**Vibrio cholerae VC_0430 (Immunogenic protein) [Q9KUT5]**

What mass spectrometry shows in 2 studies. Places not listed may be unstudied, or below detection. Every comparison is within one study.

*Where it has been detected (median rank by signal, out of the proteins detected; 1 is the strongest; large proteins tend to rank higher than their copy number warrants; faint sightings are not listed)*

• cultured cells — no. 70 of 2200 (1 study)

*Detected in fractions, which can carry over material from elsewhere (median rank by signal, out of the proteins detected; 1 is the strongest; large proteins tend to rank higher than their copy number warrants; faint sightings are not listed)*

• cultured cells, membranes — no. 240 of 1700 (1 study)

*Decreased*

• Vibrio cholerae cells; rpoN knockout vs wild type: 1.3× (n=4)